Title: Type IIx versus type I fibers laser-microdissected from mouse skeletal muscle

Sections of mouse soleus and tibialis anterior were immunostained for myosin heavy chain isoforms, and type IIx and type I fibers were isolated by laser microdissection for label-free proteomics. Type IIx fibers express MYH1 and are fast-twitch with intermediate metabolic properties, while type I fibers use the slow isoform MYH7.

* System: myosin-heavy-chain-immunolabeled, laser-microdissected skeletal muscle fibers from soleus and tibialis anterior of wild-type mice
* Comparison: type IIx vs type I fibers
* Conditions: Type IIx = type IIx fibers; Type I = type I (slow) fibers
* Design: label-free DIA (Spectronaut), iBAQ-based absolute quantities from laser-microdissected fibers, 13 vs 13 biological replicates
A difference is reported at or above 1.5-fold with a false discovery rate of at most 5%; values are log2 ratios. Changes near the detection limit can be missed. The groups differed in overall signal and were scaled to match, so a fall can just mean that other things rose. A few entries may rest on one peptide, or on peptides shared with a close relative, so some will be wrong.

Of 582 proteins tested, 78 were higher and 110 lower in “Type IIx” than in “Type I”.

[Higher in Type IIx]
* Sypl1 Synaptophysin-like protein 1; +4.8, 2/2 agree
* Hspa2 Heat shock-related 70 kDa protein 2; +4.1, 10/10 agree
* Mfn2 Mitofusin-2; +3.3, 11/11 agree
* Slc16a3 Monocarboxylate transporter 4; +2.9, 10/11 agree
* Ppp1r3a Protein phosphatase 1 regulatory subunit 3A; +2.8, 9/10 agree
* Prr33 Proline-rich protein 33; +2.7, 2/2 agree
* Phkg1 Phosphorylase b kinase gamma catalytic chain, skeletal muscle/heart isoform; +2.3, 12/12 agree
* Myom2 Myomesin 2; +2.3, 13/13 agree
* Pon3 Serum paraoxonase/lactonase 3; +2.3, 11/11 agree
* Actn3 Alpha-actinin-3; +2.1, 13/13 agree
* Esyt1 Extended synaptotagmin-1; +2.1, 9/10 agree
* Camk2a Calcium/calmodulin-dependent protein kinase type II subunit alpha; +2.1, 13/13 agree
* Mylpf Myosin regulatory light chain 2, skeletal muscle isoform; +2.1, 13/13 agree
* Farsb Phenylalanine--tRNA ligase beta subunit; +2.0, 13/13 agree
* Pdlim7 PDZ and LIM domain 7, isoform CRA_f (PDZ and LIM domain protein 7) (Pdlim7 protein); +2.0, 13/13 agree
* Fundc2 FUN14 domain-containing protein 2; +1.9, 13/13 agree
* Phkb Phosphorylase b kinase regulatory subunit beta; +1.9, 13/13 agree
* Tnnc2 Troponin C, skeletal muscle; +1.7, 13/13 agree
* Mybpc2 Myosin-binding protein C, fast-type; +1.7, 13/13 agree
* Tnni2 Troponin I, fast skeletal muscle; +1.7, 13/13 agree
* Pgam2 Phosphoglycerate mutase 2; +1.6, 13/13 agree
* Trdn Triadin; +1.6, 13/13 agree
* Aldoa Fructose-bisphosphate aldolase A; +1.5, 13/13 agree
* Hdac4 Histone deacetylase 4; +1.5, 11/13 agree
* Cycs Cytochrome c, somatic; +1.5, 11/13 agree
* Atp2a1 Sarcoplasmic/endoplasmic reticulum calcium ATPase 1; +1.5, 13/13 agree
* Ckm Creatine kinase M-type; +1.4, 13/13 agree
* Pgm1 Phosphoglucomutase-1; +1.4, 13/13 agree
* Jph1 Junctophilin-1; +1.4, 3/3 agree
* Sod2 Superoxide dismutase [Mn], mitochondrial; +1.3, 11/12 agree
* Cyb5r1 NADH-cytochrome b5 reductase 1; +1.3, 11/13 agree
* Uqcrh Cytochrome b-c1 complex subunit 6, mitochondrial; +1.3, 13/13 agree
* Dhrs7c Dehydrogenase/reductase SDR family member 7C; +1.2, 12/13 agree
* Myoz1 Myozenin-1; +1.2, 13/13 agree
* Myl11 Myosin regulatory light chain 11; +1.2, 13/13 agree
* Agl Amylo-1,6-glucosidase, 4-alpha-glucanotransferase; +1.2, 10/13 agree
* Pgk1 Phosphoglycerate kinase 1; +1.2, 11/12 agree
* Tpi1 Triosephosphate isomerase; +1.1, 12/13 agree
* Ampd1 AMP deaminase 1; +1.1, 12/13 agree
* Ak1 Adenylate kinase isoenzyme 1; +1.1, 12/13 agree
* Tor1aip1 Torsin-1A-interacting protein 1; +1.1, 8/8 agree
* Atl2 Atlastin-2; +1.0, 13/13 agree
* Pygm Glycogen phosphorylase, muscle form; +1.0, 13/13 agree
* Synm Synemin; +1.0, 12/13 agree
* Rab10 Ras-related protein Rab-10; +1.0, 11/12 agree
* Nipsnap2 Protein NipSnap homolog 2; +1.0, 9/10 agree
* Myl1 Myosin light chain 1/3, skeletal muscle isoform; +1.0, 13/13 agree
* Suclg1 Succinate--CoA ligase [ADP/GDP-forming] subunit alpha, mitochondrial; +0.9, 13/13 agree
* Tmem38a Trimeric intracellular cation channel type A; +0.9, 12/13 agree
* E9Q035 Predicted gene 20425; +0.9, 11/13 agree
* Scn4b Sodium channel regulatory subunit beta-4; +0.9, 11/12 agree
* Ogdh 2-oxoglutarate dehydrogenase complex component E1; +0.9, 11/13 agree
* Acad9 Complex I assembly factor ACAD9, mitochondrial; +0.9, 11/13 agree
* Mtfp1 Mitochondrial fission process protein 1; +0.9, 12/13 agree
* Rpn1 Dolichyl-diphosphooligosaccharide--protein glycosyltransferase subunit 1; +0.8, 13/13 agree
* Mospd1 Motile sperm domain-containing protein 1; +0.8, 11/12 agree
* Nomo1 BOS complex subunit NOMO1; +0.8, 9/9 agree
* Pbxip1 Pre-B-cell leukemia transcription factor-interacting protein 1; +0.8, 11/13 agree
* Pdhx Pyruvate dehydrogenase protein X component, mitochondrial; +0.8, 12/13 agree
* Sdhc Succinate dehydrogenase cytochrome b560 subunit, mitochondrial; +0.8, 11/13 agree
* Fitm1 Fat storage-inducing transmembrane protein 1; +0.8, 12/13 agree
* Pkm Pyruvate kinase PKM; +0.7, 12/13 agree
* Uqcrfs1 Cytochrome b-c1 complex subunit Rieske, mitochondrial; +0.7, 13/13 agree
* Lonp1 Lon protease homolog, mitochondrial; +0.7, 10/11 agree
* Letm1 Mitochondrial proton/calcium exchanger protein; +0.7, 12/13 agree
* Sypl2 Synaptophysin-like protein 2; +0.7, 13/13 agree
* Eno3 Beta-enolase; +0.7, 11/13 agree
* Slc25a12 Electrogenic aspartate/glutamate antiporter SLC25A12, mitochondrial; +0.7, 13/13 agree
* Idh3g Isocitrate dehydrogenase [NAD] subunit gamma 1, mitochondrial; +0.7, 12/13 agree
* Tecr Very-long-chain enoyl-CoA reductase; +0.7, 13/13 agree
* Tmem65 Transmembrane protein 65; +0.7, 13/13 agree
* Rtn2 Reticulon-2; +0.7, 13/13 agree
* Cox5a Cytochrome c oxidase subunit 5A, mitochondrial; +0.6, 11/13 agree
* Aqp1 Aquaporin-1; +0.6, 11/13 agree
* Capza2 F-actin-capping protein subunit alpha-2; +0.6, 13/13 agree
* Pfkm ATP-dependent 6-phosphofructokinase, muscle type; +0.6, 12/13 agree
* Aco2 Aconitate hydratase, mitochondrial; +0.6, 10/13 agree
* Dlat Dihydrolipoyllysine-residue acetyltransferase component of pyruvate dehydrogenase complex, mitochondrial; +0.6, 12/13 agree

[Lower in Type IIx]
* Tnnc1 Troponin C, slow skeletal and cardiac muscles; -8.0, 5/5 agree
* Myl2 Myosin regulatory light chain 2, ventricular/cardiac muscle isoform; -7.4, 12/12 agree
* Myl6b Myosin light chain 6B; -6.9, 6/6 agree
* Myl3 Myosin light chain 3; -5.7, 13/13 agree
* Atp2a2 Sarcoplasmic/endoplasmic reticulum calcium ATPase 2; -5.6, 13/13 agree
* Lmod2 Leiomodin-2; -4.4, 4/4 agree
* Agpat3 1-acyl-sn-glycerol-3-phosphate acyltransferase gamma; -4.2, 10/11 agree
* Myoz2 Myozenin-2; -4.0, 13/13 agree
* Mcu Calcium uniporter protein, mitochondrial; -3.8, 10/12 agree
* Psmd11 26S proteasome non-ATPase regulatory subunit 11; -3.8, 12/13 agree
* Atp1a1 Sodium/potassium-transporting ATPase subunit alpha-1; -3.8, 4/4 agree
* Mtarc2 Mitochondrial amidoxime reducing component 2; -3.6, 13/13 agree
* Ldhb L-lactate dehydrogenase B chain; -3.5, 13/13 agree
* Hspa1a Heat shock 70 kDa protein 1A; -3.5, 3/3 agree
* Ppp2r1a Serine/threonine-protein phosphatase 2A 65 kDa regulatory subunit A alpha isoform; -3.4, 6/6 agree
* Hspb7 Heat shock protein beta-7; -3.3, 5/5 agree
* Lmo7 LIM domain only 7; -3.1, 4/4 agree
* Synpo Synaptopodin; -2.7, 13/13 agree
* Dnajb4 DnaJ homolog subfamily B member 4; -2.7, 7/8 agree
* Idh2 Isocitrate dehydrogenase [NADP], mitochondrial; -2.6, 13/13 agree
* Myh7 Myosin-7; -2.2, 13/13 agree
* Tpm3 Tropomyosin alpha-3 chain; -2.2, 10/13 agree
* Lmod3 Leiomodin-3; -2.1, 5/5 agree
* Tnxb Tenascin X (Tenascin XB); -2.0, 6/7 agree
* Mavs Mitochondrial antiviral-signaling protein; -1.9, 7/7 agree
* Eif3l Eukaryotic translation initiation factor 3 subunit L; -1.9, 4/4 agree
* Nceh1 Neutral cholesterol ester hydrolase 1; -1.9, 9/10 agree
* Psmd6 26S proteasome non-ATPase regulatory subunit 6; -1.9, 10/12 agree
* Cryab Alpha-crystallin B chain; -1.8, 13/13 agree
* Sptbn1 Spectrin beta chain, non-erythrocytic 1; -1.8, 9/10 agree
* Actr1a Alpha-centractin; -1.8, 12/12 agree
* Myh2 Myosin-2; -1.8, 13/13 agree
* Cenpv Centromere protein V; -1.7, 13/13 agree
* Etfb Electron transfer flavoprotein subunit beta; -1.7, 11/12 agree
* E0CYV9 Uncharacterized protein C4orf54 homolog; -1.7, 7/8 agree
* Bdh1 D-beta-hydroxybutyrate dehydrogenase, mitochondrial; -1.7, 13/13 agree
* Trim72 Tripartite motif-containing protein 72; -1.6, 13/13 agree
* Actn2 Alpha-actinin-2; -1.6, 13/13 agree
* Myom3 Myomesin-3; -1.6, 13/13 agree
* Col1a2 Collagen alpha-2(I) chain; -1.6, 11/13 agree
* Lamb2 Laminin subunit beta-2; -1.6, 13/13 agree
* Lnpk Endoplasmic reticulum junction formation protein lunapark; -1.4, 13/13 agree
* Myh13 Myosin, heavy polypeptide 13, skeletal muscle; -1.4, 11/13 agree
* Dmd Dystrophin; -1.4, 11/13 agree
* Rpl10a Ribosomal protein; -1.4, 11/13 agree
* Smpd2 Sphingomyelin phosphodiesterase 2; -1.4, 8/8 agree
* Prdx2 Peroxiredoxin-2; -1.4, 8/10 agree
* Hspb6 Heat shock protein beta-6; -1.3, 11/11 agree
* Adck1 AarF domain-containing protein kinase 1; -1.3, 7/9 agree
* Anxa11 Annexin A11; -1.3, 7/8 agree
* Canx Calnexin; -1.3, 10/10 agree
* Q8QZType Acetyl-CoA acetyltransferase, mitochondrial (EC 2.3.1.9) (Acetoacetyl-CoA thiolase); -1.3, 10/10 agree
* Dync1h1 Cytoplasmic dynein 1 heavy chain 1; -1.3, 12/13 agree
* Coq3 Ubiquinone biosynthesis O-methyltransferase, mitochondrial; -1.2, 11/12 agree
* Des Desmin; -1.2, 13/13 agree
* Mdh1 Malate dehydrogenase, cytoplasmic; -1.2, 13/13 agree
* Rplp0 Large ribosomal subunit protein uL10; -1.2, 13/13 agree
* Etfa Electron transfer flavoprotein subunit alpha, mitochondrial; -1.2, 12/13 agree
* Cdh13 Cadherin-13; -1.2, 12/13 agree
* Vim Vimentin; -1.2, 13/13 agree
* Psmc4 26S proteasome regulatory subunit 6B; -1.2, 13/13 agree
* Fga Fibrinogen alpha chain; -1.2, 9/10 agree
* Myh3 Myosin-3; -1.1, 10/13 agree
* Hspb1 Heat shock protein beta-1; -1.1, 11/13 agree
* Tmem38b Trimeric intracellular cation channel type B; -1.1, 11/13 agree
* Psmb5 Proteasome subunit beta type-5; -1.1, 11/12 agree
* Hbb-bs Beta-globin (Globin a1) (Hemoglobin, beta adult s chain) (Hemoglobin, beta adult t chain); -1.1, 12/13 agree
* Psmc6 26S proteasome regulatory subunit 10B; -1.1, 12/13 agree
* Nid2 Nidogen-2; -1.1, 13/13 agree
* Myot Myotilin; -1.1, 13/13 agree
* Fhl3 Four and a half LIM domains protein 3; -1.0, 13/13 agree
* Sptb Spectrin beta chain; -1.0, 12/13 agree
* Iars2 Isoleucine--tRNA ligase, mitochondrial; -1.0, 6/7 agree
* Nrap Nebulin-related-anchoring protein; -1.0, 12/13 agree
* Fbn1 Fibrillin-1; -1.0, 13/13 agree
* Arl6ip5 PRA1 family protein 3; -0.9, 12/13 agree
* Map4 Microtubule-associated protein 4; -0.9, 10/11 agree
* Rab18 Ras-related protein Rab-18; -0.9, 12/13 agree
* Fmod Fibromodulin; -0.9, 11/12 agree
* Coq6 Ubiquinone biosynthesis monooxygenase COQ6, mitochondrial; -0.9, 12/13 agree
* Acta1 Actin, alpha skeletal muscle; -0.9, 13/13 agree
* Mypn Myopalladin; -0.9, 12/13 agree
* Bgn Biglycan; -0.9, 12/13 agree
* Cand2 Cullin-associated NEDD8-dissociated protein 2; -0.8, 11/13 agree
* Eci1 Enoyl-CoA delta isomerase 1, mitochondrial; -0.8, 12/12 agree
* H4c1 Histone H4; -0.8, 13/13 agree
* Aspn Asporin; -0.8, 12/13 agree
* Ywhae 14-3-3 protein epsilon; -0.8, 11/13 agree
* Lum Lumican; -0.8, 11/12 agree
* Bag3 BAG family molecular chaperone regulator 3; -0.8, 12/13 agree
* Actn1 Alpha actinin 1a (Alpha-actinin-1); -0.8, 13/13 agree
* Rps3 Small ribosomal subunit protein uS3; -0.8, 12/13 agree
* Pura Transcriptional activator protein Pur-alpha; -0.7, 12/13 agree
* Ldb3 LIM domain-binding protein 3; -0.7, 11/13 agree
* Rpl34 Large ribosomal subunit protein eL34; -0.7, 12/13 agree
* Tgm2 Protein-glutamine gamma-glutamyltransferase 2; -0.7, 13/13 agree
* Fam162a Protein FAM162A; -0.7, 10/13 agree
* Dnajc11 DnaJ homolog subfamily C member 11; -0.7, 12/13 agree
* Cpt2 Carnitine O-palmitoyltransferase 2, mitochondrial; -0.7, 12/13 agree
* Pdlim3 PDZ and LIM domain protein 3; -0.7, 13/13 agree
* Hnrnpu Heterogeneous nuclear ribonucleoprotein U; -0.7, 11/12 agree
* Efl1 Elongation factor-like GTPase 1; -0.7, 13/13 agree
* Col6a1 Collagen alpha-1(VI) chain; -0.7, 13/13 agree
* Atp1b1 Sodium/potassium-transporting ATPase subunit beta-1; -0.7, 13/13 agree
* Naca Nascent polypeptide-associated complex subunit alpha, muscle-specific form; -0.6, 10/13 agree
* Mybpc1 Myosin-binding protein C, slow-type (RIKEN cDNA 8030451F13, isoform CRA_c); -0.6, 13/13 agree
* Psmc1 26S proteasome regulatory subunit 4; -0.6, 12/13 agree
* Slc27a1 Long-chain fatty acid transport protein 1; -0.6, 13/13 agree
* Obscn Obscurin; -0.6, 12/13 agree
* Myo1c Unconventional myosin-Ic; -0.6, 11/13 agree

Slow-fiber proteins such as slow troponin C, the MYL2, MYL3 and MYL6B light chains, SERCA2 and leiomodin-2 are far lower in type IIx fibers. Fast-fiber proteins (alpha-actinin-3, fast troponins, MYLPF, SERCA1) and glycolytic enzymes are higher. Type I fibers come mostly from the soleus and type IIx fibers largely from the tibialis anterior, so muscle of origin also differs. Values are shares of each sample's total protein, not absolute amounts.